Title: AGD6 – Probable ADP-ribosylation factor GTPase-activating protein AGD6, Arabidopsis thaliana

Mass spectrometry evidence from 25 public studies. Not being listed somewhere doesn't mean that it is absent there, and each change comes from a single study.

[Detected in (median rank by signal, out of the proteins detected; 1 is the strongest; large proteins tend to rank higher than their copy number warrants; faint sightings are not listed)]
seedling	no. 1900 of 5400 (9 studies, middle half 1300 to 2900)
rosette	no. 1300 of 2500 (1 study)
whole plant	no. 2400 of 4800 (4 studies, 2300 to 3000)
leaf	no. 2200 of 4000 (2 studies, 2000 to 2400)
root	no. 2800 of 6200 (4 studies, 1500 to 3800)
cultured cells	no. 3400 of 5100 (2 studies, 2400 to 4300)
seed	no. 5200 of 7800 (1 study)

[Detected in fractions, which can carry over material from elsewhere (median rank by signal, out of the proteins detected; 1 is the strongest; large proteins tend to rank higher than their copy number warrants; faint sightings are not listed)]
leaf, thylakoid membranes	no. 270 of 1100 (1 study)

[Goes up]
Arabidopsis thaliana Col-0 plants; nitrogen starvation vs control with nitrogen: 1.6x (n=4)
Arabidopsis thaliana plants; nitrogen starvation vs control with nitrogen, in atg5 knockout: 1.6x (n=4)
Arabidopsis thaliana plants; nitrogen starvation vs control with nitrogen, in atg7 knockout: 1.8x (n=4)
Arabidopsis thaliana plants; nitrogen starvation vs control with nitrogen, in atg8 nine-gene mutant: 1.8x (n=4)

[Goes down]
seeds of Arabidopsis thaliana accession Cvi-0 vs seeds of Arabidopsis thaliana accession Col-0; Cvi-0 vs Col-0, imbibed seeds, monosomal fraction: 4.6x (n=3)
whole seedlings of Arabidopsis thaliana Col-0 grown 3 days in the dark; 24 h white light vs 0 h (etiolated): 1.5x (n=3)
whole seedlings of Arabidopsis thaliana Col-0 grown 3 days in the dark; 48 h white light vs 0 h (etiolated): 3.5x (n=3)
whole seedlings of Arabidopsis thaliana Col-0 grown 3 days in the dark; 72 h white light vs 0 h (etiolated): 2.7x (n=3)
whole seedlings of Arabidopsis thaliana Col-0 grown 3 days in the dark; 96 h white light vs 0 h (etiolated): 2.5x (n=3)
Arabidopsis thaliana Col-0 plants; carbon starvation vs control with carbon: 3.4x (n=4)
Arabidopsis thaliana plants; carbon starvation vs control with carbon, in atg5 knockout: 3.6x (n=4)
Arabidopsis thaliana plants; carbon starvation vs control with carbon, in atg7 knockout: 3.6x (n=4)
Arabidopsis thaliana plants; carbon starvation vs control with carbon, in atg8 nine-gene mutant: 1.6x (n=4)

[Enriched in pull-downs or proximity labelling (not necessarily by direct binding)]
streptavidin pull-downs of biotinylated proteins from 4-day-old Arabidopsis thaliana seedlings; PNET1-TurboID pull-down vs wild type: quantified only in PNET1-TurboID (n=2)